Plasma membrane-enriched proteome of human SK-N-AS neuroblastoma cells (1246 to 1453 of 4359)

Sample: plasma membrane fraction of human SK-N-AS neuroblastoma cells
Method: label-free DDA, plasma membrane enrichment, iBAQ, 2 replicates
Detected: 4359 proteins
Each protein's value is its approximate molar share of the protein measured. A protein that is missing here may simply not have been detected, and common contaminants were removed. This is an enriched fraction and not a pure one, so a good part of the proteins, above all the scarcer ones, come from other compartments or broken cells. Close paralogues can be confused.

STARD3: 85 ppm
DAGLB: 85 ppm
MAN2B1: 85 ppm
CRABP1: 85 ppm
SLC35F2: 85 ppm
AP2M1: 85 ppm
OPA3: 85 ppm
COPE: 84 ppm
EIF2S3/EIF2S3B: 84 ppm
LCLAT1: 84 ppm
MRPL1: 84 ppm
PRCP: 84 ppm
UBIAD1: 84 ppm
TSPAN9: 84 ppm
RUVBL2: 84 ppm
UNC93B1: 84 ppm
RPL26: 84 ppm, detected in 1 of 2
MRPS31: 83 ppm
SPRY1: 83 ppm
ITFG1: 83 ppm
NGDN: 83 ppm
TMX4: 83 ppm
RRS1: 83 ppm
COX17: 82 ppm
HNRNPDL: 82 ppm
PCYOX1L: 82 ppm
UNC5C: 82 ppm
TRAM1: 81 ppm
PA2G4: 81 ppm
C6orf120: 81 ppm
GOLGA5: 81 ppm
MRPS22: 81 ppm
RAB43: 80 ppm
CST3: 80 ppm
FERMT2: 80 ppm
MRPL30: 80 ppm, detected in 1 of 2
CUTA: 80 ppm
FLRT2: 80 ppm, detected in 1 of 2
DCAKD: 79 ppm
POFUT1: 79 ppm
UBE2D3/UBE2D2: 79 ppm
MRPL39: 79 ppm
RPS23: 79 ppm
PSMB4: 79 ppm
HEXA: 79 ppm
MRPL46: 78 ppm
RAP2A: 78 ppm
LRPAP1: 78 ppm
DNAJA3: 78 ppm
CUX1: 78 ppm
DNAJC19: 78 ppm
TMED3: 78 ppm
NOP58: 77 ppm
DHODH: 77 ppm
TMEM9B: 77 ppm
MPC2: 77 ppm
ALG11: 77 ppm
NOC3L: 77 ppm
KIAA2013: 77 ppm
LSM7: 77 ppm
LPCAT4: 77 ppm
PTP4A1: 77 ppm
GTPBP4: 76 ppm
CYBC1: 76 ppm
ADCY3: 76 ppm
CYRIB: 76 ppm
MDK: 76 ppm
COA1: 76 ppm
NDUFB7: 76 ppm
TMEM214: 76 ppm
CDIPT: 75 ppm
RBM3: 75 ppm
C19orf25: 75 ppm
TLN1: 75 ppm
PODXL2: 75 ppm
SH3BGRL3: 75 ppm
LSM5: 75 ppm
MRPL47: 75 ppm
GABARAPL2: 75 ppm
TMED1: 75 ppm
HSPH1: 75 ppm
ITGA6: 75 ppm
ABCD3: 75 ppm
CAT: 74 ppm
EMP3: 74 ppm
CLCC1: 74 ppm
RAB32: 74 ppm
EEF1G: 73 ppm
CMTM6: 73 ppm, detected in 1 of 2
SNRPD3: 73 ppm
LIMA1: 73 ppm
MXRA7: 73 ppm
OCC1: 73 ppm
MAP1B: 73 ppm
SLC30A9: 73 ppm
SLC20A1: 72 ppm
PLBD2: 72 ppm
SFXN2: 72 ppm
KIRREL1: 72 ppm
PSME1: 72 ppm
RHEB: 72 ppm
NAT14: 72 ppm
ACTR2: 72 ppm
EVA1B: 72 ppm
MRPL18: 72 ppm
PLXNA1: 71 ppm
NOP2: 71 ppm
MATR3: 71 ppm
RNF167: 71 ppm
RFC3: 71 ppm
GOLIM4: 71 ppm
RARS1: 70 ppm
RTRAF: 70 ppm
YWHAH: 70 ppm
CHID1: 70 ppm
CMTM7: 70 ppm
VPS35: 70 ppm
BAK1: 70 ppm
ETFDH: 70 ppm
FKBP3: 70 ppm
EIF3E: 70 ppm
TMEM119: 70 ppm
RAB5B: 69 ppm
STX5: 69 ppm
NME1: 69 ppm
SMIM12: 69 ppm
PYCR2: 69 ppm
SLC25A32: 69 ppm
HSPA4: 69 ppm
KPNA2: 68 ppm
TMEM179B: 68 ppm
MRPL58: 68 ppm, detected in 1 of 2
GAR1: 68 ppm
PIGK: 68 ppm
TMUB2: 68 ppm
CACYBP: 68 ppm
HAX1: 68 ppm
NSA2: 68 ppm
TSPAN15: 68 ppm
PTGES2: 68 ppm
PRMT1: 68 ppm
PNKD: 68 ppm
RAB33B: 68 ppm
SLC30A5: 67 ppm
PSMA6: 67 ppm
CCDC90B: 67 ppm
FXR1: 67 ppm
ARL1: 67 ppm
SLC12A2: 67 ppm
GJC1: 67 ppm
SLC35A2: 67 ppm
RAB11B: 66 ppm
CPNE8: 66 ppm
NOP56: 66 ppm
SLC38A9: 66 ppm
SEPTIN6: 66 ppm
LMNA: 66 ppm
PAM: 66 ppm
VMA12: 66 ppm
MRPS25: 66 ppm
GOLGB1: 66 ppm
CTNNA2: 66 ppm
MRPL16: 66 ppm
FAR1: 66 ppm
FARP1: 66 ppm
SELENOI: 66 ppm
SNRPA1: 66 ppm
AP1S1: 65 ppm
SNRNP200: 65 ppm
SYNPO2: 65 ppm
ALDH7A1: 65 ppm
REEP4: 65 ppm
CBX3: 65 ppm
SNRPC: 65 ppm
SLC25A46: 65 ppm
NCBP2AS2: 65 ppm
RBBP7: 64 ppm
CDKN2A/CDKN2B: 64 ppm
SLC11A2: 64 ppm
VMA22: 64 ppm
EPB41L1: 64 ppm
DPY19L1: 64 ppm
ALDOC: 64 ppm
TENM3: 64 ppm
SQLE: 64 ppm
VPS28: 64 ppm
XPO1: 63 ppm
MAT2A: 63 ppm
MAIP1: 63 ppm
SLC39A10: 63 ppm
SLC37A3: 63 ppm
TPP1: 63 ppm
SACM1L: 63 ppm
SLC49A4: 63 ppm
ARF6: 63 ppm
ABCB7: 63 ppm
HIP1: 63 ppm
HSD17B7: 63 ppm
SUMF2: 63 ppm
ITM2B: 63 ppm
MAGEB2: 63 ppm
TMEM104: 63 ppm
PKP4: 63 ppm
PALS1: 63 ppm
PSMA3: 63 ppm
PRKAR1A: 62 ppm
CDK5: 62 ppm
MYDGF: 62 ppm